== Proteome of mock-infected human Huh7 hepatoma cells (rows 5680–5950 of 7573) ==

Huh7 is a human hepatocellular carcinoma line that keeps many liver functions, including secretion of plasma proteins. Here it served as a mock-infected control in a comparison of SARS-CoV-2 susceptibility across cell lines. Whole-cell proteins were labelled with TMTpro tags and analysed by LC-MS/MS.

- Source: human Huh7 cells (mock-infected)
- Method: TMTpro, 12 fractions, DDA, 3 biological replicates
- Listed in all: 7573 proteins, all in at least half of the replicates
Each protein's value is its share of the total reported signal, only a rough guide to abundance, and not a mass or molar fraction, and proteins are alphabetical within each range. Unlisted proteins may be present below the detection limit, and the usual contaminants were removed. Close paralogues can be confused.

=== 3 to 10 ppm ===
ATP-binding cassette sub-family D member 1 (ABCD1) [P33897]; Alpha/beta hydrolase domain-containing protein 17B (ABHD17B) [Q5VST6]; Long-chain-fatty-acid--CoA ligase 5 (ACSL5) [Q9ULC5]; Beta-centractin (ACTR1B) [P42025]; Actin-related protein 3B (ACTR3B) [Q9P1U1]; Adhesion G protein-coupled receptor A3 (ADGRA3) [Q8IWK6]; Alkylglycerol monooxygenase (AGMO) [Q6ZNB7]; Ankyrin-2 (ANK2) [Q01484]; Ankyrin repeat and MYND domain-containing protein 2 (ANKMY2) [Q8IV38]; AP-5 complex subunit beta-1 (AP5B1) [Q2VPB7]; Rho GTPase-activating protein 29 (ARHGAP29) [Q52LW3]; LisH domain-containing protein ARMC9 (ARMC9) [Q7Z3E5]; Arf-GAP with SH3 domain, ANK repeat and PH domain-containing protein 3 (ASAP3) [Q8TDY4]; Probable bifunctional dTTP/UTP pyrophosphatase/methyltransferase protein (ASMTL) [O95671]; Phospholipid-transporting ATPase IG (ATP11C) [Q8NB49]; Copper-transporting ATPase 1 (ATP7A) [Q04656]; ATR-interacting protein (ATRIP) [Q8WXE1]; Cell death regulator Aven (AVEN) [Q9NQS1]; Late secretory pathway protein AVL9 homolog (AVL9) [Q8NBF6]; BBSome complex member BBS4 (BBS4) [Q96RK4]; HMG box transcription factor BBX (BBX) [Q8WY36]; Bcl-2-like protein 1 (BCL2L1) [Q07817]; Serine/threonine-protein kinase B-raf (BRAF) [P15056]; Breast cancer type 1 susceptibility protein (BRCA1) [P38398].
BSD domain-containing protein 1 (BSDC1) [Q9NW68]; Macrophage-capping protein (CAPG) [P40121]; Protein CASC3 (CASC3) [O15234]; Caveolae-associated protein 1 (CAVIN1) [Q6NZI2]; Protein Daple (CCDC88C) [Q9P219]; Cyclin-C (CCNC) [P24863]; CD320 antigen (CD320) [Q9NPF0]; M-phase inducer phosphatase 3 (CDC25C) [P30307]; Cell division cycle-associated protein 7 (CDCA7) [Q9BWT1]; Cyclin-dependent kinase 2-associated protein 1 (CDK2AP1) [O14519]; Centrosomal protein of 135 kDa (CEP135) [Q66GS9]; Centrosomal protein of 41 kDa (CEP41) [Q9BYV8]; Clathrin heavy chain 2 (CLTCL1) [P53675]; CKLF-like MARVEL transmembrane domain-containing protein 4 (CMTM4) [Q8IZR5]; Collagen alpha-1(IV) chain (COL4A1) [P02462]; Collagen alpha-2(IV) chain (COL4A2) [P08572]; COMM domain-containing protein 8 (COMMD8) [Q9NX08]; Atypical kinase COQ8B, mitochondrial (COQ8B) [Q96D53]; Coronin-1A (CORO1A) [P31146]; Cytochrome c oxidase assembly protein COX18, mitochondrial (COX18) [Q8N8Q8]; Capping protein-inhibiting regulator of actin dynamics (CRACD) [Q6ZU35]; Protein CREG1 (CREG1) [O75629]; Carboxy-terminal domain RNA polymerase II polypeptide A small phosphatase 1 (CTDSP1) [Q9GZU7]; Copper homeostasis protein cutC homolog (CUTC) [Q9NTM9].
Lysosomal membrane ascorbate-dependent ferrireductase CYB561A3 (CYB561A3) [Q8NBI2]; Cytochrome P450 4F12 (CYP4F12) [Q9HCS2]; Death-associated protein kinase 3 (DAPK3) [O43293]; Deoxycytidylate deaminase (DCTD) [P32321]; DCN1-like protein 3 (DCUN1D3) [Q8IWE4]; Triacylglycerol hydrolase DDHD2 (DDHD2) [O94830]; ATP-dependent RNA helicase DDX19B (DDX19B) [Q9UMR2]; Sphingolipid delta(4)-desaturase DES1 (DEGS1) [O15121]; Dehydrodolichyl diphosphate synthase complex subunit DHDDS (DHDDS) [Q86SQ9]; Myotonin-protein kinase (DMPK) [Q09013]; Dynamin-binding protein (DNMBP) [Q6XZF7]; Dolichol kinase (DOLK) [Q9UPQ8]; Protein DPCD (DPCD) [Q9BVM2]; Diphthine methyl ester synthase (DPH5) [Q9H2P9]; Cytoplasmic dynein 2 light intermediate chain 1 (DYNC2LI1) [Q8TCX1]; Dynein light chain 2, cytoplasmic (DYNLL2) [Q96FJ2]; Eukaryotic elongation factor 2 kinase (EEF2K) [O00418]; Probable RNA-binding protein EIF1AD (EIF1AD) [Q8N9N8]; ETS-related transcription factor Elf-2 (ELF2) [Q15723]; RNA polymerase II elongation factor ELL2 (ELL2) [O00472]; Echinoderm microtubule-associated protein-like 2 (EML2) [O95834]; Cytosolic endo-beta-N-acetylglucosaminidase (ENGASE) [Q8NFI3]; Ectonucleoside triphosphate diphosphohydrolase 4 (ENTPD4) [Q9Y227]; DNA excision repair protein ERCC-6 (ERCC6) [Q03468].
ERO1-like protein beta (ERO1B) [Q86YB8]; Exonuclease 1 (EXO1) [Q9UQ84]; Protein FAM118B (FAM118B) [Q9BPY3]; Protein FAM210B, mitochondrial (FAM210B) [Q96KR6]; F-box/LRR-repeat protein 6 (FBXL6) [Q8N531]; FHF complex subunit HOOK interacting protein 2A (FHIP2A) [Q5W0V3]; FLYWCH family member 2 (FLYWCH2) [Q96CP2]; Hepatocyte nuclear factor 3-alpha (FOXA1) [P55317]; Furin (FURIN) [P09958]; Galactocerebrosidase (GALC) [P54803]; ADP-ribosylation factor-binding protein GGA3 (GGA3) [Q9NZ52]; DNA replication complex GINS protein PSF2 (GINS2) [Q9Y248]; Glycerate kinase (GLYCTK) [Q8IVS8]; Protein GPR108 (GPR108) [Q9NPR9]; Integral membrane protein GPR180 (GPR180) [Q86V85]; G2 and S phase-expressed protein 1 (GTSE1) [Q9NYZ3]; Histone deacetylase 3 (HDAC3) [O15379]; Homocysteine-responsive endoplasmic reticulum-resident ubiquitin-like domain member 1 protein (HERPUD1) [Q15011]; Homeodomain-interacting protein kinase 1 (HIPK1) [Q86Z02]; HLA class I histocompatibility antigen, A alpha chain (HLA-A) [P04439]; HLA class I histocompatibility antigen, B alpha chain (HLA-B) [P01889]; Intraflagellar transport protein 172 homolog (IFT172) [Q9UG01]; Immunoglobulin superfamily member 3 (IGSF3) [O75054]; Inhibitor of growth protein 4 (ING4) [Q9UNL4].
Inositol hexakisphosphate kinase 1 (IP6K1) [Q92551]; Inositol 1,4,5-triphosphate receptor associated 2 (IRAG2) [Q12912]; Protein Jade-3 (JADE3) [Q92613]; Junction-mediating and -regulatory protein (JMY) [Q8N9B5]; Kalirin (KALRN) [O60229]; Histone acetyltransferase KAT5 (KAT5) [Q92993]; Kelch repeat and BTB domain-containing protein 6 (KBTBD6) [Q86V97]; Keratinocyte-associated transmembrane protein 2 (KCT2) [Q8NC54]; Lysine-specific demethylase 3A (KDM3A) [Q9Y4C1]; Histone-lysine N-methyltransferase KMT5B (KMT5B) [Q4FZB7]; GTPase KRas (KRAS) [P01116]; Keratin, type I cytoskeletal 19 (KRT19) [P08727]; Lethal(3)malignant brain tumor-like protein 3 (L3MBTL3) [Q96JM7]; Laminin subunit alpha-3 (LAMA3) [Q16787]; Serine/threonine-protein kinase LATS1 (LATS1) [O95835]; Galectin-8 (LGALS8) [O00214]; Phospholysine phosphohistidine inorganic pyrophosphate phosphatase (LHPP) [Q9H008]; Low-density lipoprotein receptor-related protein 6 (LRP6) [O75581]; LYR motif-containing protein 1 (LYRM1) [O43325]; Melanoma-associated antigen D1 (MAGED1) [Q9Y5V3]; Glycoprotein endo-alpha-1,2-mannosidase-like protein (MANEAL) [Q5VSG8]; Ensconsin (MAP7) [Q14244]; Methyl-CpG-binding domain protein 1 (MBD1) [Q9UIS9]; Magnesium-dependent phosphatase 1 (MDP1) [Q86V88].
Mediator of RNA polymerase II transcription subunit 13 (MED13) [Q9UHV7]; Myocyte-specific enhancer factor 2D (MEF2D) [Q14814]; Lactadherin (MFGE8) [Q08431]; Alpha-1,3-mannosyl-glycoprotein 4-beta-N-acetylglucosaminyltransferase A (MGAT4A) [Q9UM21]; [F-actin]-monooxygenase MICAL2 (MICAL2) [O94851]; MIT domain-containing protein 1 (MITD1) [Q8WV92]; MAP kinase-interacting serine/threonine-protein kinase 1 (MKNK1) [Q9BUB5]; Protein AF-9 (MLLT3) [P42568]; Protein MMS22-like (MMS22L) [Q6ZRQ5]; Vacuolar fusion protein MON1 homolog B (MON1B) [Q7L1V2]; Motile sperm domain-containing protein 1 (MOSPD1) [Q9UJG1]; rRNA methyltransferase 2, mitochondrial (MRM2) [Q9UI43]; Large ribosomal subunit protein mL52 (MRPL52) [Q86TS9]; Myocardin-related transcription factor B (MRTFB) [Q9ULH7]; Male-specific lethal 1 homolog (MSL1) [Q68DK7]; MSL complex subunit 3 (MSL3) [Q8N5Y2]; Methionine-R-sulfoxide reductase B2, mitochondrial (MSRB2) [Q9Y3D2]; NADH-ubiquinone oxidoreductase chain 4 (MT-ND4) [P03905]; Metallothionein-1X (MT1X) [P80297]; Mitochondrial amidoxime reducing component 2 (MTARC2) [Q969Z3]; Phosphatidylinositol-3,5-bisphosphate 3-phosphatase MTMR6 (MTMR6) [Q9Y217]; NEDD4-binding protein 2 (N4BP2) [Q86UW6]; NGFI-A-binding protein 2 (NAB2) [Q15742]; N-acetylglucosamine-1-phosphodiester alpha-N-acetylglucosaminidase (NAGPA) [Q9UK23].
Next to BRCA1 gene 1 protein (NBR1) [Q14596]; Nuclear receptor coactivator 3 (NCOA3) [Q9Y6Q9]; Neuralized-like protein 4 (NEURL4) [Q96JN8]; Nuclear factor of activated T-cells, cytoplasmic 2 (NFATC2) [Q13469]; NFATC2-interacting protein (NFATC2IP) [Q8NCF5]; Uncharacterized protein NKAPD1 (NKAPD1) [Q6ZUT1]; BOS complex subunit NOMO1 (NOMO1) [Q15155]; Nuclear exosome regulator NRDE2 (NRDE2) [Q9H7Z3]; tRNA (cytosine(72)-C(5))-methyltransferase NSUN6 (NSUN6) [Q8TEA1]; Centriole and centriolar satellite protein OFD1 (OFD1) [O75665]; Origin recognition complex subunit 6 (ORC6) [Q9Y5N6]; PAXIP1-associated glutamate-rich protein 1 (PAGR1) [Q9BTK6]; Peptidyl-glycine alpha-amidating monooxygenase (PAM) [P19021]; Membrane progestin receptor alpha (PAQR7) [Q86WK9]; Protein mono-ADP-ribosyltransferase PARP12 (PARP12) [Q9H0J9]; PAS domain-containing serine/threonine-protein kinase (PASK) [Q96RG2]; Paired box protein Pax-6 (PAX6) [P26367]; Protocadherin-7 (PCDH7) [O60245]; Protocadherin beta-5 (PCDHB5) [Q9Y5E4]; Prenylcysteine oxidase 1-like (PCYOX1L) [Q8NBM8]; Retinal rod rhodopsin-sensitive cGMP 3',5'-cyclic phosphodiesterase subunit delta (PDE6D) [O43924]; High affinity cAMP-specific and IBMX-insensitive 3',5'-cyclic phosphodiesterase 8A (PDE8A) [O60658]; GPI-N-acetylgalactosamine transferase PGAP4 (PGAP4) [Q9BRR3]; Polyhomeotic-like protein 1 (PHC1) [P78364].
Pleckstrin homology-like domain family B member 1 (PHLDB1) [Q86UU1]; Polycystin-2 (PKD2) [Q13563]; Membrane-associated tyrosine- and threonine-specific cdc2-inhibitory kinase (PKMYT1) [Q99640]; Group XIIA secretory phospholipase A2 (PLA2G12A) [Q9BZM1]; Pleckstrin homology domain-containing family A member 7 (PLEKHA7) [Q6IQ23]; Pleckstrin homology domain-containing family J member 1 (PLEKHJ1) [Q9NW61]; Polyisoprenoid diphosphate/phosphate phosphohydrolase PLPP6 (PLPP6) [Q8IY26]; Protein O-glucosyltransferase 1 (POGLUT1) [Q8NBL1]; Serum paraoxonase/arylesterase 1 (PON1) [P27169]; Protein phosphatase 1L (PPM1L) [Q5SGD2]; Serine/threonine-protein phosphatase PP1-gamma catalytic subunit (PPP1CC) [P36873]; Protein phosphatase 1 regulatory subunit 12C (PPP1R12C) [Q9BZL4]; PR domain zinc finger protein 15 (PRDM15) [P57071]; Serine/threonine-protein kinase D1 (PRKD1) [Q15139]; Serine/threonine-protein kinase D3 (PRKD3) [O94806]; Pre-mRNA-processing factor 39 (PRPF39) [Q86UA1]; Tyrosine-protein phosphatase non-receptor type 14 (PTPN14) [Q15678]; tRNA pseudouridine synthase-like 1 (PUSL1) [Q8N0Z8]; Ras-related protein Rab-30 (RAB30) [Q15771]; Ral GTPase-activating protein subunit alpha-1 (RALGAPA1) [Q6GYQ0]; Rap guanine nucleotide exchange factor 2 (RAPGEF2) [Q9Y4G8]; Ras-associated and pleckstrin homology domains-containing protein 1 (RAPH1) [Q70E73]; Ras association domain-containing protein 8 (RASSF8) [Q8NHQ8]; Ribonucleoprotein PTB-binding 2 (RAVER2) [Q9HCJ3].
REST corepressor 3 (RCOR3) [Q9P2K3]; RecQ-mediated genome instability protein 1 (RMI1) [Q9H9A7]; Ribosomal protein S6 kinase beta-2 (RPS6KB2) [Q9UBS0]; Radical S-adenosyl methionine domain-containing protein 1, mitochondrial (RSAD1) [Q9HA92]; Sal-like protein 1 (SALL1) [Q9NSC2]; DNA-binding protein SATB2 (SATB2) [Q9UPW6]; Sterol regulatory element-binding protein cleavage-activating protein (SCAP) [Q12770]; O-phosphoseryl-tRNA(Sec) selenium transferase (SEPSECS) [Q9HD40]; Plasma serine protease inhibitor (SERPINA5) [P05154]; Splicing factor 3B subunit 5 (SF3B5) [Q9BWJ5]; Epsilon-sarcoglycan (SGCE) [O43556]; N-sulphoglucosamine sulphohydrolase (SGSH) [P51688]; Sharpin (SHARPIN) [Q9H0F6]; Protein Shroom3 (SHROOM3) [Q8TF72]; Spindle and kinetochore-associated protein 3 (SKA3) [Q8IX90]; Ski oncogene (SKI) [P12755]; Natural resistance-associated macrophage protein 2 (SLC11A2) [P49281]; Excitatory amino acid transporter 1 (SLC1A3) [P43003]; Solute carrier family 25 member 16 (SLC25A16) [P16260]; Solute carrier family 25 member 44 (SLC25A44) [Q96H78]; Long-chain fatty acid transport protein 3 (SLC27A3) [Q5K4L6]; Choline transporter-like protein 1 (SLC44A1) [Q8WWI5]; High affinity cationic amino acid transporter 1 (SLC7A1) [P30825]; Probable RNA polymerase II nuclear localization protein SLC7A6OS (SLC7A6OS) [Q96CW6].
Mothers against decapentaplegic homolog 2 (SMAD2) [Q15796]; Mothers against decapentaplegic homolog 5 (SMAD5) [Q99717]; SWI/SNF-related matrix-associated actin-dependent regulator of chromatin subfamily D member 3 (SMARCD3) [Q6STE5]; Small integral membrane protein 7 (SMIM7) [Q9BQ49]; Single-strand selective monofunctional uracil DNA glycosylase (SMUG1) [Q53HV7]; Kinetochore protein Spc25 (SPC25) [Q9HBM1]; STAM-binding protein (STAMBP) [O95630]; STARD3 N-terminal-like protein (STARD3NL) [O95772]; StAR-related lipid transfer protein 9 (STARD9) [Q9P2P6]; Serine/threonine-protein kinase 3 (STK3) [Q13188]; Syntaxin-16 (STX16) [O14662]; SUN domain-containing ossification factor (SUCO) [Q9UBS9]; Supervillin (SVIL) [O95425]; Transforming acidic coiled-coil-containing protein 2 (TACC2) [O95359]; Transcriptional adapter 2-beta (TADA2B) [Q86TJ2]; Serine/threonine-protein kinase TAO3 (TAOK3) [Q9H2K8]; Tapasin (TAPBP) [O15533]; TBC1 domain family member 10A (TBC1D10A) [Q9BXI6]; TBC1 domain family member 20 (TBC1D20) [Q96BZ9]; Transcription factor E2-alpha (TCF3) [P15923]; Teneurin-3 (TENM3) [Q9P273]; Complex I assembly factor TMEM126B, mitochondrial (TMEM126B) [Q8IUX1]; Transmembrane protein 131-like (TMEM131L) [A2VDJ0]; DGAT1/2-independent enzyme synthesizing storage lipids (TMEM68) [Q96MH6].
Trimethyllysine dioxygenase, mitochondrial (TMLHE) [Q9NVH6]; Tumor necrosis factor alpha-induced protein 2 (TNFAIP2) [Q03169]; E3 ubiquitin-protein ligase TRAF7 (TRAF7) [Q6Q0C0]; TRAF-type zinc finger domain-containing protein 1 (TRAFD1) [O14545]; E3 ubiquitin-protein ligase TRIM56 (TRIM56) [Q9BRZ2]; tRNA dimethylallyltransferase (TRIT1) [Q9H3H1]; tRNA-splicing endonuclease subunit Sen54 (TSEN54) [Q7Z6J9]; Transcription termination factor 1 (TTF1) [Q15361]; UbiA prenyltransferase domain-containing protein 1 (UBIAD1) [Q9Y5Z9]; Ubiquitin-like protein 7 (UBL7) [Q96S82]; E3 ubiquitin-protein ligase UBR3 (UBR3) [Q6ZT12]; UL16-binding protein 3 (ULBP3) [Q9BZM4]; Up-regulator of cell proliferation (URGCP) [Q8TCY9]; Upstream stimulatory factor 2 (USF2) [Q15853]; UV radiation resistance-associated gene protein (UVRAG) [Q9P2Y5]; Actin-binding protein WASF1 (WASF1) [Q92558]; WASH complex subunit 2A (WASHC2A) [Q641Q2]; NEDD4-like E3 ubiquitin-protein ligase WWP2 (WWP2) [O00308]; Zinc finger and BTB domain-containing protein 2 (ZBTB2) [Q8N680]; Zinc finger and BTB domain-containing protein 21 (ZBTB21) [Q9ULJ3]; Transcriptional regulator Kaiso (ZBTB33) [Q86T24]; Zinc finger and BTB domain-containing protein 34 (ZBTB34) [Q8NCN2]; Protein archease (ZBTB8OS) [Q8IWT0]; Palmitoyltransferase ZDHHC18 (ZDHHC18) [Q9NUE0].
Palmitoyltransferase ZDHHC20 (ZDHHC20) [Q5W0Z9]; Zinc finger E-box-binding homeobox 1 (ZEB1) [P37275]; AN1-type zinc finger protein 2B (ZFAND2B) [Q8WV99]; AN1-type zinc finger protein 5 (ZFAND5) [O76080]; Zinc finger homeobox protein 3 (ZFHX3) [Q15911]; Zinc finger MIZ domain-containing protein 1 (ZMIZ1) [Q9ULJ6]; Zinc finger MYM-type protein 1 (ZMYM1) [Q5SVZ6].